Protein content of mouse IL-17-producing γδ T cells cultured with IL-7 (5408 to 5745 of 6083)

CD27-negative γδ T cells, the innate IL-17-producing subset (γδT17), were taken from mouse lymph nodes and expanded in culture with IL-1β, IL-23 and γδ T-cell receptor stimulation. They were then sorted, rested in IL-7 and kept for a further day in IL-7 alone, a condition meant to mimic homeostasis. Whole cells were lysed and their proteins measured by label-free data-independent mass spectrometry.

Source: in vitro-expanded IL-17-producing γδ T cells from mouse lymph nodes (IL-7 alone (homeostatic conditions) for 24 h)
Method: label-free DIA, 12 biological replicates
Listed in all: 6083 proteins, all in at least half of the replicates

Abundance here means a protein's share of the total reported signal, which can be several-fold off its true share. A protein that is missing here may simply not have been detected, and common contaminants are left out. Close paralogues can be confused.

rank	symbol	accession	protein_name	share (ppm)	found_in
5408	Carnmt1	Q80UY1	Carnosine N-methyltransferase	8.4	12/12
5409	Mphosph6	Q9D1Q1	M-phase phosphoprotein 6	8.4	12/12
5410	Ttl	P38585	Tubulin--tyrosine ligase	8.3	12/12
5411	Adprm	Q99KS6	Manganese-dependent ADP-ribose/CDP-alcohol diphosphatase	8.3	12/12
5412	Polr1d	P97304	DNA-directed RNA polymerases I and III subunit RPAC2	8.3	12/12
5413	Pgpep1	Q9ESW8	Pyroglutamyl-peptidase 1	8.3	12/12
5414	Rnf138	Q9CQE0	E3 ubiquitin-protein ligase RNF138	8.3	12/12
5415	Bcor	Q8CGN4	BCL-6 corepressor	8.3	12/12
5416	Chmp7	Q8R1T1	Charged multivesicular body protein 7	8.3	12/12
5417	Lrrc58	Q3UGP9	Leucine-rich repeat-containing protein 58	8.3	10/12
5418	Dph1	Q5NCQ5	2-(3-amino-3-carboxypropyl)histidine synthase subunit 1	8.2	12/12
5419	Avl9	Q80U56	Late secretory pathway protein AVL9 homolog	8.2	12/12
5420	Coq7	P97478	NADPH-dependent 3-demethoxyubiquinone 3-hydroxylase, mitochondrial	8.2	12/12
5421	Kcnk1	O08581	Potassium channel subfamily K member 1	8.2	12/12
5422	Clcn5	Q9WVD4	H(+)/Cl(-) exchange transporter 5	8.2	12/12
5423	Taok2	Q6ZQ29	Serine/threonine-protein kinase TAO2	8.2	12/12
5424	Eif2ak4	Q9QZ05	eIF-2-alpha kinase GCN2	8.2	11/12
5425	Tomm20	Q9DCC8	Mitochondrial import receptor subunit TOM20 homolog	8.2	12/12
5426	Haus4	Q8BFT2	HAUS augmin-like complex subunit 4	8.2	12/12
5427	Usp36	B1AQJ2	Ubiquitin carboxyl-terminal hydrolase 36	8.2	12/12
5428	Mettl23	A2AA28	Histone-arginine methyltransferase METTL23	8.1	12/12
5429	Gtf2h1	Q9DBA9	General transcription factor IIH subunit 1	8.1	12/12
5430	Klhl20	Q8VCK5	Kelch-like protein 20	8.1	12/12
5431	Elk3	P41971	ETS domain-containing protein Elk-3	8.1	12/12
5432	L2hgdh	Q91YP0	L-2-hydroxyglutarate dehydrogenase, mitochondrial	8.1	12/12
5433	Tmc6	Q7TN60	Transmembrane channel-like protein 6	8.1	12/12
5434	Mbtd1	Q6P5G3	MBT domain-containing protein 1	8.1	12/12
5435	Nucks1	Q80XU3	Nuclear ubiquitous casein and cyclin-dependent kinase substrate 1	8.1	12/12
5436	Timm10b	Q9WV96	Mitochondrial import inner membrane translocase subunit Tim10 B	8.1	12/12
5437	Clip2	Q9Z0H8	CAP-Gly domain-containing linker protein 2	8.1	12/12
5438	Pign	Q9R1S3	GPI ethanolamine phosphate transferase 1	8.1	12/12
5439	Pomp	Q9CQT5	Proteasome maturation protein	8.1	11/12
5440	Arfip2	Q8K221	Arfaptin-2	8.1	12/12
5441	Zfp91	Q62511	E3 ubiquitin-protein ligase ZFP91	8	12/12
5442	Wdr62	Q3U3T8	WD repeat-containing protein 62	8	12/12
5443	Hif1an	Q8BLR9	Hypoxia-inducible factor 1-alpha inhibitor	8	12/12
5444	Map2k5	Q9WVS7	Dual specificity mitogen-activated protein kinase kinase 5	8	11/12
5445	Mocs1	Q5RKZ7	Molybdenum cofactor biosynthesis protein 1	8	12/12
5446	Abhd17a	Q99JW1	Alpha/beta hydrolase domain-containing protein 17A	8	12/12
5447	Rnf214	Q8BFU3	RING finger protein 214	8	12/12
5448	Trim11	Q99PQ2	E3 ubiquitin-protein ligase TRIM11	8	11/12
5449	Cdk5rap2	Q8K389	CDK5 regulatory subunit-associated protein 2	8	12/12
5450	Med13	Q5SWW4	Mediator of RNA polymerase II transcription subunit 13	7.9	12/12
5451	Trpc4ap	Q9JLV2	Short transient receptor potential channel 4-associated protein	7.9	12/12
5452	Ect2	Q07139	Protein ECT2	7.9	12/12
5453	Slc23a2	Q9EPR4	Solute carrier family 23 member 2	7.9	12/12
5454	Pi4k2b	Q8CBQ5	Phosphatidylinositol 4-kinase type 2-beta	7.9	10/12
5455	Setdb2	Q8C267	Histone-lysine N-methyltransferase SETDB2	7.9	12/12
5456	Phkb	Q7TSH2	Phosphorylase b kinase regulatory subunit beta	7.9	12/12
5457	Optn	Q8K3K8	Optineurin	7.9	12/12
5458	Znf24	Q91VN1	Zinc finger protein 24	7.9	12/12
5459	Wdr45b	Q9CR39	WD repeat domain phosphoinositide-interacting protein 3	7.9	9/12
5460	Avpi1	Q9D7H4	Arginine vasopressin-induced protein 1	7.9	12/12
5461	Arf2	Q8BSL7	ADP-ribosylation factor 2	7.9	12/12
5462	Polr3k	Q9CQZ7	DNA-directed RNA polymerase III subunit RPC10	7.9	11/12
5463	Kansl3	A2RSY1	KAT8 regulatory NSL complex subunit 3	7.8	12/12
5464	Dus2	Q9D7B1	tRNA-dihydrouridine(20) synthase [NAD(P)+]-like	7.8	12/12
5465	Zdhhc5	Q8VDZ4	Palmitoyltransferase ZDHHC5	7.8	12/12
5466	Cbll1	Q9JIY2	E3 ubiquitin-protein ligase Hakai	7.8	12/12
5467	Supt20h	Q7TT00	Transcription factor SPT20 homolog	7.8	12/12
5468	Slc9a9	Q8BZ00	Sodium/hydrogen exchanger 9	7.8	12/12
5469	Mrps6	P58064	Small ribosomal subunit protein bS6m	7.8	12/12
5470	Sh2d3c	Q9QZS8	SH2 domain-containing protein 3C	7.8	12/12
5471	Srr	Q9QZX7	Serine racemase	7.8	12/12
5472	Taf1	Q80UV9	Transcription initiation factor TFIID subunit 1	7.8	12/12
5473	R3hcc1l	Q8BJM3	Coiled-coil domain-containing protein R3HCC1L	7.8	12/12
5474	Gstz1	Q9WVL0	Maleylacetoacetate isomerase	7.7	12/12
5475	Nlrc3	Q5DU56	Protein NLRC3	7.7	12/12
5476	Tefm	Q5SSK3	Transcription elongation factor, mitochondrial	7.7	12/12
5477	Fut7	Q11131	Alpha-(1,3)-fucosyltransferase 7	7.7	12/12
5478	Asph	Q8BSY0	Aspartyl/asparaginyl beta-hydroxylase	7.7	10/12
5479	Sepsecs	Q6P6M7	O-phosphoseryl-tRNA(Sec) selenium transferase	7.7	12/12
5480	Usp1	Q8BJQ2	Ubiquitin carboxyl-terminal hydrolase 1	7.7	12/12
5481	Atf6	F6VAN0	Cyclic AMP-dependent transcription factor ATF-6 alpha	7.7	11/12
5482	Dolpp1	Q9JMF7	Dolichyldiphosphatase 1	7.7	12/12
5483	Aptx	Q7TQC5	Aprataxin	7.7	12/12
5484	Smad1	P70340	Mothers against decapentaplegic homolog 1	7.7	12/12
5485	Tnip2	Q99JG7	TNFAIP3-interacting protein 2	7.7	12/12
5486	Tln2	Q71LX4	Talin-2	7.7	10/12
5487	Ska1	Q9CPV1	SKA complex subunit 1	7.7	12/12
5488	St3gal4	Q91Y74	CMP-N-acetylneuraminate-beta-galactosamide-alpha-2,3-sialyltransferase 4	7.7	12/12
5489	Ireb2	Q811J3	Iron-responsive element-binding protein 2	7.7	12/12
5490	Lsm14b	Q8CGC4	Protein LSM14 homolog B	7.7	12/12
5491	Rnf170	Q8CBG9	E3 ubiquitin-protein ligase RNF170	7.6	12/12
5492	Ppcdc	Q8BZB2	Phosphopantothenoylcysteine decarboxylase	7.6	12/12
5493	Znf687	Q9D2D7	Zinc finger protein 687	7.6	12/12
5494	Nkiras2	Q9CR56	NF-kappa-B inhibitor-interacting Ras-like protein 2	7.6	12/12
5495	Grn	P28798	Progranulin	7.6	12/12
5496	Pnisr	A2AJT4	Arginine/serine-rich protein PNISR	7.6	12/12
5497	Cep76	Q0VEJ0	Centrosomal protein of 76 kDa	7.6	12/12
5498	Coq9	Q8K1Z0	Ubiquinone biosynthesis protein COQ9, mitochondrial	7.6	12/12
5499	Edem2	Q8BJT9	ER degradation-enhancing alpha-mannosidase-like protein 2	7.5	12/12
5500	Trim30a	P15533	Tripartite motif-containing protein 30A	7.5	12/12
5501	Bcr	Q6PAJ1	Breakpoint cluster region protein	7.5	12/12
5502	Fbxo21	Q8VDH1	F-box only protein 21	7.5	12/12
5503	Fntb	Q8K2I1	Protein farnesyltransferase subunit beta	7.5	12/12
5504	Tnfrsf8	Q60846	Tumor necrosis factor receptor superfamily member 8	7.5	12/12
5505	Nsun5	Q8K4F6	28S rRNA (cytosine-C(5))-methyltransferase	7.5	12/12
5506	Chd1l	Q9CXF7	Chromodomain-helicase-DNA-binding protein 1-like	7.5	12/12
5507	Farp1	F8VPU2	FERM, ARHGEF and pleckstrin domain-containing protein 1	7.5	12/12
5508	Mplkip	Q9D011	M-phase-specific PLK1-interacting protein	7.5	12/12
5509	Nudt7	Q99P30	Peroxisomal coenzyme A diphosphatase NUDT7	7.4	12/12
5510	Lgals8	Q9JL15	Galectin-8	7.4	12/12
5511	Ido1	P28776	Indoleamine 2,3-dioxygenase 1	7.4	7/12
5512	Ggnbp2	Q5SV77	Gametogenetin-binding protein 2	7.4	12/12
5513	Cebpb	P28033	CCAAT/enhancer-binding protein beta	7.4	9/12
5514	Clasrp	Q8CFC7	CLK4-associating serine/arginine rich protein	7.4	12/12
5515	Yeats2	Q3TUF7	YEATS domain-containing protein 2	7.4	12/12
5516	Uri1	Q3TLD5	Unconventional prefoldin RPB5 interactor	7.3	12/12
5517	Bmal1	Q9WTL8	Basic helix-loop-helix ARNT-like protein 1	7.3	12/12
5518	Abhd11	Q8K4F5	sn-1-specific diacylglycerol lipase ABHD11	7.3	12/12
5519	Tnfrsf18	O35714	Tumor necrosis factor receptor superfamily member 18	7.3	12/12
5520	Zbtb1	Q91VL9	Zinc finger and BTB domain-containing protein 1	7.3	12/12
5521	Sbno2	Q7TNB8	Protein strawberry notch homolog 2	7.3	8/12
5522	Lin37	Q9D8N6	Protein lin-37 homolog	7.3	12/12
5523	Tom1l2	Q5SRX1	TOM1-like protein 2	7.3	10/12
5524	Cmss1	Q9CZT6	Protein CMSS1	7.3	12/12
5525	Fbxo30	Q8BJL1	F-box only protein 30	7.3	12/12
5526	Sytl2	Q99N50	Synaptotagmin-like protein 2	7.3	12/12
5527	Mettl3	Q8C3P7	N(6)-adenosine-methyltransferase catalytic subunit METTL3	7.3	12/12
5528	Inppl1	Q6P549	Phosphatidylinositol 3,4,5-trisphosphate 5-phosphatase 2	7.2	10/12
5529	Cwc25	Q9DBF7	Pre-mRNA-splicing factor CWC25 homolog	7.2	12/12
5530	Prkch	P23298	Protein kinase C eta type	7.2	7/12
5531	Rufy2	Q8R4C2	RUN and FYVE domain-containing protein 2	7.2	12/12
5532	Abcc4	E9Q236	ATP-binding cassette sub-family C member 4	7.2	12/12
5533	Slc38a2	Q8CFE6	Sodium-coupled neutral amino acid symporter 2	7.2	12/12
5534	Taf11	Q99JX1	Transcription initiation factor TFIID subunit 11	7.2	12/12
5535	Pole4	Q9CQ36	DNA polymerase epsilon subunit 4	7.1	12/12
5536	Znf865	Q3U3I9	Zinc finger protein 865	7.1	12/12
5537	Trex1	Q91XB0	Three-prime repair exonuclease 1	7.1	12/12
5538	Kansl2	Q8BQR4	KAT8 regulatory NSL complex subunit 2	7.1	12/12
5539	Dhx58	Q99J87	ATP-dependent RNA helicase DHX58	7.1	12/12
5540	Rras2	P62071	Ras-related protein R-Ras2	7.1	12/12
5541	Exd2	Q8VEG4	Exonuclease 3'-5' domain-containing protein 2	7.1	12/12
5542	Prkcb	P68404	Protein kinase C beta type	7.1	12/12
5543	Cep131	Q62036	Centrosomal protein of 131 kDa	7.1	12/12
5544	Akt1s1	Q9D1F4	Proline-rich AKT1 substrate 1	7.1	12/12
5545	Akirin2	B1AXD8	Akirin-2	7.1	12/12
5546	Rad17	Q6NXW6	Cell cycle checkpoint protein RAD17	7.1	12/12
5547	Rrm2b	Q6PEE3	Ribonucleoside-diphosphate reductase subunit M2 B	7.1	12/12
5548	Oxr1	Q4KMM3	Oxidation resistance protein 1	7.1	12/12
5549	Taf2	Q8C176	Transcription initiation factor TFIID subunit 2	7.1	12/12
5550	Foxp1	P58462	Forkhead box protein P1	7	7/12
5551	Hspbap1	Q8BK58	HSPB1-associated protein 1	7	12/12
5552	Naip2	Q9QUK4	Baculoviral IAP repeat-containing protein 1b	7	11/12
5553	Cmip	Q9D486	C-Maf-inducing protein	7	11/12
5554	Pan2	Q8BGF7	PAN2-PAN3 deadenylation complex catalytic subunit Pan2	7	12/12
5555	Zfyve27	Q3TXX3	Protrudin	7	12/12
5556	Lats1	Q8BYR2	Serine/threonine-protein kinase LATS1	7	10/12
5557	Ppp1r16b	Q8VHQ3	Protein phosphatase 1 regulatory inhibitor subunit 16B	7	12/12
5558	F8a1	Q00558	40-kDa huntingtin-associated protein	7	12/12
5559	Drosha	Q5HZJ0	Ribonuclease 3	7	12/12
5560	Slc35a1	Q61420	CMP-sialic acid transporter	7	12/12
5561	Guf1	Q8C3X4	Translation factor Guf1, mitochondrial	7	12/12
5562	Gemin6	Q9CX53	Gem-associated protein 6	7	12/12
5563	Brms1l	Q3U1T3	Breast cancer metastasis-suppressor 1-like protein	7	12/12
5564	Hook2	Q7TMK6	Protein Hook homolog 2	7	12/12
5565	Msh3	P13705	DNA mismatch repair protein Msh3	7	11/12
5566	Bnip3l	Q9Z2F7	BCL2/adenovirus E1B 19 kDa protein-interacting protein 3-like	7	12/12
5567	Adat3	Q6PAT0	Probable inactive tRNA-specific adenosine deaminase-like protein 3	6.9	10/12
5568	Adam9	Q61072	Disintegrin and metalloproteinase domain-containing protein 9	6.9	12/12
5569	Nenf	Q9CQ45	Neudesin	6.9	11/12
5570	Ttc33	Q9D6K7	Tetratricopeptide repeat protein 33	6.9	12/12
5571	Tmem131	O70472	Transmembrane protein 131	6.9	11/12
5572	Entpd7	Q3TCT4	Ectonucleoside triphosphate diphosphohydrolase 7	6.9	12/12
5573	Ino80c	Q8BHA0	INO80 complex subunit C	6.9	12/12
5574	Rarg	P18911	Retinoic acid receptor gamma	6.9	12/12
5575	Arhgap12	Q8C0D4	Rho GTPase-activating protein 12	6.8	12/12
5576	Dhx34	Q9DBV3	Probable ATP-dependent RNA helicase DHX34	6.8	12/12
5577	Srebf1	Q9WTN3	Sterol regulatory element-binding protein 1	6.8	9/12
5578	Prkag2	Q91WG5	5'-AMP-activated protein kinase subunit gamma-2	6.8	12/12
5579	Rufy3	Q9D394	Protein RUFY3	6.8	12/12
5580	Eid3	Q3V124	EP300-interacting inhibitor of differentiation 3	6.8	12/12
5581	Znf511	Q6P0X2	Zinc finger protein 511	6.8	12/12
5582	Prkci	Q62074	Protein kinase C iota type	6.8	12/12
5583	Alg13	Q9D8C3	UDP-N-acetylglucosamine transferase subunit ALG13	6.8	12/12
5584	Cdyl	Q9WTK2	Chromodomain Y-like protein	6.8	12/12
5585	Calcrl	Q9R1W5	Calcitonin gene-related peptide type 1 receptor	6.7	8/12
5586	Tipin	Q91WA1	TIMELESS-interacting protein	6.7	12/12
5587	Anapc10	Q8K2H6	Anaphase-promoting complex subunit 10	6.7	10/12
5588	Smg7	Q5RJH6	Nonsense-mediated mRNA decay factor SMG7	6.7	12/12
5589	Zrsr2	Q62377	U2 small nuclear ribonucleoprotein auxiliary factor 35 kDa subunit-related protein 2	6.7	12/12
5590	Tango6	Q8C3S2	Transport and Golgi organization protein 6 homolog	6.7	12/12
5591	Crtc1	Q68ED7	CREB-regulated transcription coactivator 1	6.6	11/12
5592	Fas	P25446	Tumor necrosis factor receptor superfamily member 6	6.6	12/12
5593	Mindy2	Q6PDI6	Ubiquitin carboxyl-terminal hydrolase MINDY-2	6.6	12/12
5594	Tec	P24604	Tyrosine-protein kinase Tec	6.6	12/12
5595	Gon4l	Q9DB00	GON-4-like protein	6.6	12/12
5596	Ino80	Q6ZPV2	Chromatin-remodeling ATPase INO80	6.6	12/12
5597	Bloc1s5	Q8R015	Biogenesis of lysosome-related organelles complex 1 subunit 5	6.5	12/12
5598	Mtres1	Q9CQF4	Mitochondrial transcription rescue factor 1	6.5	12/12
5599	Glcci1	Q8K3I9	Glucocorticoid-induced transcript 1 protein	6.5	12/12
5600	Uxs1	Q91XL3	UDP-glucuronic acid decarboxylase 1	6.5	11/12
5601	Gmnn	O88513	Geminin	6.5	12/12
5602	Cyria	Q8BHZ0	CYFIP-related Rac1 interactor A	6.5	12/12
5603	Ccdc90b	Q8C3X2	Coiled-coil domain-containing protein 90B, mitochondrial	6.5	12/12
5604	Snx19	Q6P4T1	Sorting nexin-19	6.5	12/12
5605	Vezt	Q3ZK22	Vezatin	6.5	11/12
5606	Snx25	Q3ZT31	Sorting nexin-25	6.4	10/12
5607	Clspn	Q80YR7	Claspin	6.4	12/12
5608	Thbs4	Q9Z1T2	Thrombospondin-4	6.4	12/12
5609	Pnpla6	Q3TRM4	Patatin-like phospholipase domain-containing protein 6	6.4	12/12
5610	Timm8b	P62077	Mitochondrial import inner membrane translocase subunit Tim8 B	6.4	12/12
5611	Cemip2	Q5FWI3	Cell surface hyaluronidase	6.4	12/12
5612	Arl11	Q6P3A9	ADP-ribosylation factor-like protein 11	6.4	12/12
5613	Ak1	Q9R0Y5	Adenylate kinase isoenzyme 1	6.4	10/12
5614	Fcsk	Q7TMC8	L-fucose kinase	6.3	12/12
5615	Abca2	P41234	ATP-binding cassette sub-family A member 2	6.3	12/12
5616	Fchsd1	Q6PFY1	F-BAR and double SH3 domains protein 1	6.3	11/12
5617	Vwf	Q8CIZ8	von Willebrand factor	6.3	7/12
5618	Otud7b	B2RUR8	OTU domain-containing protein 7B	6.3	12/12
5619	Snx4	Q91YJ2	Sorting nexin-4	6.3	12/12
5620	Haus2	Q9CQS9	HAUS augmin-like complex subunit 2	6.3	12/12
5621	Ipo13	Q8K0C1	Importin-13	6.3	12/12
5622	Accs	A2AIG8	1-aminocyclopropane-1-carboxylate synthase-like protein 1	6.3	12/12
5623	Tyw3	Q8BSA9	tRNA wybutosine-synthesizing protein 3 homolog	6.3	12/12
5624	Crat	P47934	Carnitine O-acetyltransferase	6.3	12/12
5625	Knstrn	Q9D9Z1	Small kinetochore-associated protein	6.2	12/12
5626	Dsp	E9Q557	Desmoplakin	6.2	6/12
5627	Ess2	O70279	Splicing factor ESS-2 homolog	6.2	12/12
5628	Hps3	Q91VB4	BLOC-2 complex member HPS3	6.2	12/12
5629	Nsrp1	Q5NCR9	Nuclear speckle splicing regulatory protein 1	6.2	12/12
5630	Dcaf10	A2AKB9	DDB1- and CUL4-associated factor 10	6.1	12/12
5631	Rpap2	Q8VC34	Putative RNA polymerase II subunit B1 CTD phosphatase Rpap2	6.1	12/12
5632	Brip1	Q5SXJ3	Fanconi anemia group J protein homolog	6.1	12/12
5633	Msl1	Q6PDM1	Male-specific lethal 1 homolog	6.1	12/12
5634	Vash1	Q8C1W1	Tubulinyl-Tyr carboxypeptidase 1	6.1	10/12
5635	Kat2b	Q9JHD1	Histone acetyltransferase KAT2B	6.1	12/12
5636	Nek3	Q9R0A5	Serine/threonine-protein kinase Nek3	6.1	12/12
5637	Plpp6	Q9D4F2	Polyisoprenoid diphosphate/phosphate phosphohydrolase PLPP6	6.1	12/12
5638	Csnk1g3	Q8C4X2	Casein kinase I isoform gamma-3	6.1	12/12
5639	Tepsin	Q3U3N6	AP-4 complex accessory subunit Tepsin	6.1	12/12
5640	Smim14	Q91VT8	Small integral membrane protein 14	6.1	12/12
5641	Hsf1	P38532	Heat shock factor protein 1	6.1	11/12
5642	Dph7	Q9CYU6	Diphthine methyltransferase	6.1	12/12
5643	Myh11	O08638	Myosin-11	6.1	12/12
5644	Tlk2	O55047	Serine/threonine-protein kinase tousled-like 2	6.1	12/12
5645	Srfbp1	Q9CZ91	Serum response factor-binding protein 1	6.1	12/12
5646	Rpusd2	Q149F1	Pseudouridylate synthase RPUSD2	6	12/12
5647	Poll	Q9QXE2	DNA polymerase lambda	6	11/12
5648	Tsen54	Q8C2A2	tRNA-splicing endonuclease subunit Sen54	6	12/12
5649	Cnot4	Q8BT14	CCR4-NOT transcription complex subunit 4	6	12/12
5650	Abcg3	Q99P81	ATP-binding cassette sub-family G member 3	6	12/12
5651	Fiz1	Q9WTJ4	Flt3-interacting zinc finger protein 1	6	12/12
5652	Dnajb9	Q9QYI6	DnaJ homolog subfamily B member 9	6	12/12
5653	Ints12	Q9D168	Integrator complex subunit 12	6	12/12
5654	Ckap2l	Q7TS74	Cytoskeleton-associated protein 2-like	6	12/12
5655	Shprh	Q7TPQ3	E3 ubiquitin-protein ligase SHPRH	6	12/12
5656	Ift27	Q9D0P8	Intraflagellar transport protein 27 homolog	6	12/12
5657	Rnf181	Q9CY62	E3 ubiquitin-protein ligase RNF181	6	10/12
5658	Gtpbp10	Q8K013	GTP-binding protein 10	6	12/12
5659	Dtnb	O70585	Dystrobrevin beta	6	12/12
5660	Micu1	Q8VCX5	Calcium uptake protein 1, mitochondrial	5.9	12/12
5661	Tsr2	Q8C8T8	Pre-rRNA-processing protein TSR2 homolog	5.9	11/12
5662	Noa1	Q9JJG9	Nitric oxide-associated protein 1	5.9	12/12
5663	Bicra	F8VPZ9	BRD4-interacting chromatin-remodeling complex-associated protein	5.9	12/12
5664	Wdtc1	Q80ZK9	WD and tetratricopeptide repeats protein 1	5.9	12/12
5665	Dlg5	E9Q9R9	Disks large homolog 5	5.9	12/12
5666	Tex2	Q6ZPJ0	Testis-expressed protein 2	5.9	12/12
5667	Sdf2	Q9DCT5	Stromal cell-derived factor 2	5.9	10/12
5668	Xylt2	Q9EPL0	Xylosyltransferase 2	5.9	11/12
5669	Kiaa0319l	Q8K135	Dyslexia-associated protein KIAA0319-like protein	5.8	12/12
5670	Vcpkmt	Q8C436	Protein N-lysine methyltransferase METTL21D	5.8	12/12
5671	L3mbtl3	Q8BLB7	Lethal(3)malignant brain tumor-like protein 3	5.8	12/12
5672	Ulk3	Q3U3Q1	Serine/threonine-protein kinase ULK3	5.8	12/12
5673	Galnt4	O08832	Polypeptide N-acetylgalactosaminyltransferase 4	5.8	12/12
5674	Xdh	Q00519	Xanthine dehydrogenase/oxidase	5.8	11/12
5675	Bid	P70444	BH3-interacting domain death agonist	5.8	11/12
5676	Nepro	Q8R2U2	Nucleolus and neural progenitor protein	5.8	12/12
5677	Abca3	Q8R420	Phospholipid-transporting ATPase ABCA3	5.8	12/12
5678	Glt8d1	Q6NSU3	Glycosyltransferase 8 domain-containing protein 1	5.8	12/12
5679	Poc5	Q9DBS8	Centrosomal protein POC5	5.8	12/12
5680	Herc2	Q4U2R1	E3 ubiquitin-protein ligase HERC2	5.8	12/12
5681	Limk1	P53668	LIM domain kinase 1	5.8	11/12
5682	Tmem50a	Q9CXL1	Transmembrane protein 50A	5.7	12/12
5683	Abt1	Q9QYL7	Activator of basal transcription 1	5.7	12/12
5684	Enah	Q03173	Protein enabled homolog	5.7	12/12
5685	Mtif3	Q9CZD5	Translation initiation factor IF-3, mitochondrial	5.7	8/12
5686	Obi1	Q8K2Y0	ORC ubiquitin ligase 1	5.7	10/12
5687	Lin54	Q571G4	Protein lin-54 homolog	5.7	12/12
5688	Ddx59	Q9DBN9	Probable ATP-dependent RNA helicase DDX59	5.7	12/12
5689	Jcad	Q5DTX6	Junctional cadherin 5-associated protein	5.7	12/12
5690	Cd93	O89103	Complement component C1q receptor	5.7	12/12
5691	Tinf2	Q9QXG9	TERF1-interacting nuclear factor 2	5.7	12/12
5692	Cab39l	Q9DB16	Calcium-binding protein 39-like	5.7	12/12
5693	Kmt2c	Q8BRH4	Histone-lysine N-methyltransferase 2C	5.6	12/12
5694	Rfxap	Q8VCG9	Regulatory factor X-associated protein	5.6	12/12
5695	Pus7l	Q8CE46	Pseudouridylate synthase PUS7L	5.6	12/12
5696	Ntrk3	Q6VNS1	NT-3 growth factor receptor	5.6	7/12
5697	Agpat2	Q8K3K7	1-acyl-sn-glycerol-3-phosphate acyltransferase beta	5.6	12/12
5698	Slc25a36	Q922G0	Solute carrier family 25 member 36	5.6	12/12
5699	Eif2ak3	Q9Z2B5	Eukaryotic translation initiation factor 2-alpha kinase 3	5.6	12/12
5700	Znf280c	Q6P3Y5	Zinc finger protein 280C	5.6	12/12
5701	Tmed1	Q3V009	Transmembrane emp24 domain-containing protein 1	5.6	12/12
5702	Khdc4	Q3TCX3	KH homology domain-containing protein 4	5.6	12/12
5703	B3galt6	Q91Z92	Beta-1,3-galactosyltransferase 6	5.6	12/12
5704	Nubpl	Q9CWD8	Iron-sulfur cluster transfer protein NUBPL	5.5	12/12
5705	Traf3ip2	Q8N7N6	E3 ubiquitin ligase TRAF3IP2	5.5	12/12
5706	Ccdc102a	Q3TMW1	Coiled-coil domain-containing protein 102A	5.5	12/12
5707	Senp6	Q6P7W0	Sentrin-specific protease 6	5.5	12/12
5708	Tpmt	O55060	Thiopurine S-methyltransferase	5.5	11/12
5709	Cps1	Q8C196	Carbamoyl-phosphate synthase [ammonia], mitochondrial	5.5	12/12
5710	Pde4a	O89084	3',5'-cyclic-AMP phosphodiesterase 4A	5.5	12/12
5711	Usb1	Q91W78	U6 snRNA phosphodiesterase 1	5.5	12/12
5712	Ext2	P70428	Exostosin-2	5.5	12/12
5713	Fam169b	Q8CHT6	Protein FAM169B	5.4	11/12
5714	Nfkbie	O54910	NF-kappa-B inhibitor epsilon	5.4	12/12
5715	Timm17a	Q9Z0V8	Mitochondrial import inner membrane translocase subunit Tim17-A	5.4	10/12
5716	Atg9a	Q68FE2	Autophagy-related protein 9A	5.4	12/12
5717	Fam234a	Q8C0Z1	Protein FAM234A	5.4	12/12
5718	Tubgcp5	Q8BKN5	Gamma-tubulin complex component 5	5.4	12/12
5719	Sumf1	Q8R0F3	Formylglycine-generating enzyme	5.4	12/12
5720	Bltp2	Q5SYL3	Bridge-like lipid transfer protein family member 2	5.4	12/12
5721	Tsc1	Q9EP53	Hamartin	5.4	12/12
5722	Nlrp3	Q8R4B8	NACHT, LRR and PYD domains-containing protein 3	5.4	10/12
5723	Ccdc174	Q3U155	Coiled-coil domain-containing protein 174	5.4	12/12
5724	Daam1	Q8BPM0	Disheveled-associated activator of morphogenesis 1	5.3	12/12
5725	Wdr13	Q91V09	WD repeat-containing protein 13	5.3	11/12
5726	Gnptab	Q69ZN6	N-acetylglucosamine-1-phosphotransferase subunits alpha/beta	5.3	12/12
5727	RO60	O08848	RNA-binding protein Ro60	5.3	11/12
5728	Pbx2	O35984	Pre-B-cell leukemia transcription factor 2	5.3	12/12
5729	Ece1	Q4PZA2	Endothelin-converting enzyme 1	5.2	12/12
5730	Ncald	Q91X97	Neurocalcin-delta	5.2	12/12
5731	Bag4	Q8CI61	BAG family molecular chaperone regulator 4	5.2	12/12
5732	Prmt7	Q922X9	Protein arginine N-methyltransferase 7	5.2	12/12
5733	Nfx1	B1AY10	Transcriptional repressor NF-X1	5.2	12/12
5734	Mlf2	Q99KX1	Myeloid leukemia factor 2	5.2	12/12
5735	Dtnbp1	Q91WZ8	Dysbindin	5.2	12/12
5736	Zc2hc1a	Q8BJH1	Zinc finger C2HC domain-containing protein 1A	5.2	12/12
5737	Dnmt3a	O88508	DNA (cytosine-5)-methyltransferase 3A	5.2	12/12
5738	Gstm1	P10649	Glutathione S-transferase Mu 1	5.2	12/12
5739	Alkbh7	Q9D6Z0	Alpha-ketoglutarate-dependent dioxygenase alkB homolog 7, mitochondrial	5.1	12/12
5740	Odf2	A3KGV1	Outer dense fiber protein 2	5.1	12/12
5741	Bard1	O70445	BRCA1-associated RING domain protein 1	5.1	12/12
5742	Tspyl1	O88852	Testis-specific Y-encoded-like protein 1	5.1	11/12
5743	Tada1	Q99LM9	Transcriptional adapter 1	5.1	6/12
5744	Mysm1	Q69Z66	Deubiquitinase MYSM1	5.1	12/12
5745	Setd2	E9Q5F9	Histone-lysine N-methyltransferase SETD2	5.1	12/12